Proteome of Chlorobaculum tepidum whole cells 20 hours after inoculation on sulfide (1 to 212 of 1276)

Chlorobaculum tepidum is an anaerobic green sulfur bacterium that grows photoautotrophically. It uses reduced sulfur compounds as electron donors, first oxidizing sulfide to extracellular elemental sulfur globules and later oxidizing that stored sulfur to sulfate. Total cell lysate was sampled 20 hours after inoculation, around when the cells begin consuming their extracellular sulfur.

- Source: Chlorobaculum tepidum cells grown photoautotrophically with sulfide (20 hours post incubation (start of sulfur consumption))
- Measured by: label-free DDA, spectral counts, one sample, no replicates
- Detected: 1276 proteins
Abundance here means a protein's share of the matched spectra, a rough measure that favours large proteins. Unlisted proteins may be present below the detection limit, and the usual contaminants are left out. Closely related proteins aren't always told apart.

symbol	protein	share (%)
groEL	Chaperonin GroEL	1.5
CT1804	Uncharacterized protein	1.2
icd	Isocitrate dehydrogenase	1.1
tuf	Elongation factor Tu	1
glnA	Glutamine synthetase	0.99
ppd	Pyruvate, phosphate dikinase	0.97
fusA-1	Elongation factor G	0.88
apsA	Adenylylsulfate reductase, alpha subunit	0.83
atpD2	ATP synthase subunit beta 2	0.78
hemL	Glutamate-1-semialdehyde 2,1-aminomutase	0.74
fmoA	Bacteriochlorophyll a protein	0.73
nifJ	Pyruvate flavodoxin/ferrodoxin oxidoreductase	0.67
rpoB	DNA-directed RNA polymerase subunit beta	0.6
soxB	Sulfur oxidation protein SoxB	0.59
gltB	Glutamate synthase	0.57
rpsB	Small ribosomal subunit protein uS2	0.52
rpoC	DNA-directed RNA polymerase subunit beta'	0.52
atpA	ATP synthase subunit alpha	0.51
csmA	Bacteriochlorophyll c-binding protein	0.51
CT1955	magnesium chelatase	0.49
rpsA	30S ribosomal protein S1	0.48
bchE	Magnesium-protoporphyrin IX monomethyl ester oxidative cyclase, 66 kDa subunit	0.45
CT1747	Peroxiredoxin	0.45
dsrA-1	Sulfite reductase, dissimilatory-type, alpha subunit	0.44
rplE	Large ribosomal subunit protein uL5	0.42
CT0163	Alpha oxoglutarate ferredoxin oxidoreductase, alpha subunit	0.41
ahcY	Adenosylhomocysteinase	0.41
dnaK	Chaperone protein DnaK	0.41
ilvC	Ketol-acid reductoisomerase (NADP(+))	0.4
acn	Aconitate hydratase B	0.39
CT1177	UDP-glucose 6-dehydrogenase	0.39
groES	Co-chaperonin GroES	0.38
CT2047	AcrB/AcrD/AcrF family protein	0.37
bchU	Bacteriochlorophyllide d C-20 methyltransferase	0.37
CT1773	Uncharacterized protein	0.37
rplF	Large ribosomal subunit protein uL6	0.37
CT2247	Iron-sulfur cluster-binding protein, gltD family	0.37
CT0893	Porin domain-containing protein	0.36
dsrB-1	Sulfite reductase, dissimilatory-type, beta subunit	0.36
rpsC	Small ribosomal subunit protein uS3	0.35
infB	Translation initiation factor IF-2	0.35
pnp	Polyribonucleotide nucleotidyltransferase	0.34
CT1084	NmrA-like domain-containing protein	0.34
CT1089	Citrate lyase, subunit1	0.34
rpoA	DNA-directed RNA polymerase subunit alpha	0.33
CT0980	arsenite-transporting ATPase	0.33
ompH	Outer membrane protein OmpH	0.33
gapA	Glyceraldehyde-3-phosphate dehydrogenase	0.33
metK	S-adenosylmethionine synthase	0.33
soxA	L-cysteine S-thiosulfotransferase subunit SoxA	0.32
clpC	ATP-dependent Clp protease, ATP-binding subunit ClpC	0.32
hemB	Delta-aminolevulinic acid dehydratase	0.32
tig	Trigger factor	0.32
hemC	Porphobilinogen deaminase	0.32
ffh	Signal recognition particle protein	0.32
CT1596	Glycogen phosphorylase family protein	0.31
ilvD	Dihydroxy-acid dehydratase	0.31
CT1524	Probable phosphoketolase	0.31
CT1088	Citrate lyase, subunit2	0.3
rpsG	Small ribosomal subunit protein uS7	0.3
CT0132	RNA-binding protein	0.29
soxZ	Sulfur oxidation protein SoxZ	0.29
CT0578	Vitamin B12-dependent ribonucleotide reductase	0.29
CT0075	Cytochrome c-555	0.28
CT0903	Transcriptional regulator, putative	0.28
secA	Protein translocase subunit SecA	0.27
CT0966	Aspartate/prephenate aminotransferase	0.27
ileS	Isoleucine--tRNA ligase	0.26
rplK	Large ribosomal subunit protein uL11	0.26
CT1970	Heat shock protein, Hsp20 family	0.25
fusA-2	Elongation factor G	0.25
CT1548	Peptidase, M16 family	0.25
bchI	Magnesium-chelatase 38 kDa subunit	0.25
alaS	Alanine--tRNA ligase	0.25
glyA	Serine hydroxymethyltransferase	0.24
metG	Methionine--tRNA ligase	0.24
htpG	Chaperone protein HtpG	0.24
CT0614	3-isopropylmalate dehydratase, large subunit, putative	0.24
fccB-1	Sulfide dehydrogenase, flavoprotein subunit	0.24
rplM	Large ribosomal subunit protein uL13	0.24
CT1945	Putative arsenical pump-driving ATPase	0.24
prs	Ribose-phosphate pyrophosphokinase	0.23
rplU	Large ribosomal subunit protein bL21	0.23
guaB	Inosine-5'-monophosphate dehydrogenase	0.23
gltX	Glutamate--tRNA ligase	0.23
CT0895	Phosphate-binding protein	0.23
argG	Argininosuccinate synthase	0.23
tkt	Transketolase	0.22
CT0847	UPF0033 domain-containing protein	0.22
rplB	Large ribosomal subunit protein uL2	0.22
rplD	Large ribosomal subunit protein uL4	0.22
gcvT	Aminomethyltransferase	0.22
CT1939	arsenite-transporting ATPase	0.22
mtnA	Methylthioribose-1-phosphate isomerase	0.22
CT1447	Serine protease	0.22
CT1315	Hydrolase, haloacid dehalogenase-like family	0.22
efp	Elongation factor P	0.22
CT1665	Probable transcriptional regulatory protein CT1665	0.21
hemN	Coproporphyrinogen-III oxidase	0.21
fbaA	fructose-bisphosphate aldolase	0.21
sucC	Succinate--CoA ligase [ADP-forming] subunit beta	0.21
CT2049	LipD protein, putative	0.21
rplJ	Large ribosomal subunit protein uL10	0.2
ilvE	Branched-chain-amino-acid aminotransferase	0.2
purB	Adenylosuccinate lyase	0.2
surA	Peptidyl-prolyl cis-trans isomerase SurA	0.2
CT0867	Heterodisulfide reductase, subunit A/hydrogenase, delta subunit, putative	0.2
CT0162	Alpha oxoglutarate ferredoxin oxidoreductase, beta subunit	0.2
accC	Biotin carboxylase	0.19
pgk	Phosphoglycerate kinase	0.19
metH	Methionine synthase	0.19
sat	Sulfate adenylyltransferase	0.19
tsf	Elongation factor Ts	0.19
rpsJ	Small ribosomal subunit protein uS10	0.19
eno2	Enolase 2	0.19
nusA	Transcription termination/antitermination protein NusA	0.19
rpsE	Small ribosomal subunit protein uS5	0.18
trx2	Thioredoxin 2	0.18
thiC	Phosphomethylpyrimidine synthase	0.18
clpB1	Probable chaperone protein ClpB 1	0.18
CT1151	DegT/DnrJ/EryC1/StrS family protein	0.18
atpG	ATP synthase gamma chain	0.18
rpsP	Small ribosomal subunit protein bS16	0.18
valS	Valine--tRNA ligase	0.17
csmH	Chlorosome envelope protein H	0.17
gyrA	DNA gyrase subunit A	0.17
carB2	Carbamoyl-phosphate synthase, large subunit	0.17
asd	Aspartate-semialdehyde dehydrogenase	0.17
acsA	Acetyl-coenzyme A synthetase	0.17
typA	Large ribosomal subunit assembly factor BipA	0.17
petB	Cytochrome bc complex cytochrome b subunit	0.17
ppa	inorganic diphosphatase	0.17
treS	Maltokinase	0.17
rplY	Large ribosomal subunit protein bL25	0.17
fabI	Enoyl-[acyl-carrier-protein] reductase	0.17
dsrF	DsrF protein	0.16
CT0266	Outer membrane protein assembly factor BamA	0.16
lysS	Lysine--tRNA ligase	0.16
mreB-1	Cell shape-determining protein MreB	0.16
clpB2	Probable chaperone protein ClpB 2	0.16
CT2067	Pentapeptide repeat family protein	0.16
pscD	P840 reaction center 17 kDa protein	0.16
CT0203	Peptidyl-prolyl cis-trans isomerase, PpiC-type	0.16
CT1571	Transcriptional regulator	0.16
CT1940	Uncharacterized protein	0.16
CT0531	histidine kinase	0.16
rho	Transcription termination factor Rho	0.16
thrS	Threonine--tRNA ligase	0.16
rpsD	Small ribosomal subunit protein uS4	0.16
rplR	Large ribosomal subunit protein uL18	0.16
hdrA-1	Heterodisulfide reductase, subunit A	0.15
dxr	1-deoxy-D-xylulose 5-phosphate reductoisomerase	0.15
ndk	Nucleoside diphosphate kinase	0.15
prc	Carboxyl-terminal protease	0.15
rplA	Large ribosomal subunit protein uL1	0.15
carB1	Carbamoyl-phosphate synthase, medium subunit	0.15
rplV	Large ribosomal subunit protein uL22	0.15
dsrC-1	Sulfite reductase, dissimilatory-type, gamma subunit	0.15
leuA-1	Citramalate synthase	0.15
rplP	Large ribosomal subunit protein uL16	0.15
aspB	Adenylylsulfate reductase, beta subunit	0.15
nuoB	NADH-quinone oxidoreductase subunit B	0.15
gcvPB	Probable glycine dehydrogenase (decarboxylating) subunit 2	0.15
oadA	Oxaloacetate decarboxylase, alpha subunit	0.15
petC	Cytochrome b6-f complex iron-sulfur subunit	0.15
trxB	Thioredoxin reductase	0.15
CT1729	site-specific DNA-methyltransferase (adenine-specific)	0.15
der	GTPase Der	0.15
pheT	Phenylalanine--tRNA ligase beta subunit	0.15
CT0070	Aminotransferase, class V	0.15
CT1774	Oxidoreductase, short-chain dehydrogenase/reductase family	0.14
gyrB	DNA gyrase subunit B	0.14
ponA	Penicillin-binding protein 1	0.14
dsrK	DsrK protein	0.14
rplX	Large ribosomal subunit protein uL24	0.14
CT1353	OmpA family protein	0.14
mdh	Malate dehydrogenase	0.14
leuA-2	2-isopropylmalate synthase	0.14
pgi	Glucose-6-phosphate isomerase	0.14
CT0011	Deoxyhypusine synthase-like protein	0.14
rplO	Large ribosomal subunit protein uL15	0.14
gatA	Glutamyl-tRNA(Gln) amidotransferase subunit A	0.14
purL	Phosphoribosylformylglycinamidine synthase subunit PurL	0.14
gltD-2	Glutamate synthase, small subunit	0.14
argD	Acetylornithine aminotransferase	0.14
leuB	3-isopropylmalate dehydrogenase	0.13
rplC	Large ribosomal subunit protein uL3	0.13
ndhJ	NADH-quinone oxidoreductase subunit C	0.13
lpxC/fabZ	Bifunctional enzyme LpxC/FabZ	0.13
CT1139	Oxidoreductase, FAD-binding	0.13
pfk-1	Phosphofructokinase	0.13
guaA	GMP synthase [glutamine-hydrolyzing]	0.13
CT0348	arsenite-transporting ATPase	0.13
CT2042	succinate dehydrogenase	0.13
nuoD	NADH-quinone oxidoreductase subunit D	0.13
hsdR	Type I restriction enzyme endonuclease subunit	0.13
bchD	Magnesium-chelatase 67 kDa subunit	0.13
aspS	Aspartate--tRNA(Asp/Asn) ligase	0.13
rpsI	Small ribosomal subunit protein uS9	0.13
gatB	Aspartyl/glutamyl-tRNA(Asn/Gln) amidotransferase subunit B	0.13
CT1414	Zeta-carotene desaturase	0.13
fumA	Fumarate hydratase class I	0.13
ribBA	Riboflavin biosynthesis protein RibBA	0.13
pepA	Probable cytosol aminopeptidase	0.13
hslU	ATP-dependent protease ATPase subunit HslU	0.12
CT2020	Photosystem P840 reaction center, large subunit	0.12
fabF	3-oxoacyl-[acyl-carrier-protein] synthase 2	0.12
dnaN	Beta sliding clamp	0.12
tal	Probable transaldolase	0.12
pyrH	Uridylate kinase	0.12
pscC	Cytochrome c	0.12
hisG	ATP phosphoribosyltransferase	0.12

Sulfur-oxidation enzymes rank high, including adenylylsulfate reductase alpha (AprA), SoxB and SoxA of the periplasmic thiosulfate-oxidizing system, and the dissimilatory sulfite reductase subunits DsrA and DsrB. Several enzymes of the reverse tricarboxylic acid cycle, which this bacterium uses to fix CO2, are also prominent: isocitrate dehydrogenase, pyruvate ferredoxin oxidoreductase, alpha-oxoglutarate ferredoxin oxidoreductase and citrate lyase. The light-harvesting apparatus is represented by the bacteriochlorophyll a (FMO) protein, the chlorosome protein CsmA and several bacteriochlorophyll biosynthesis enzymes.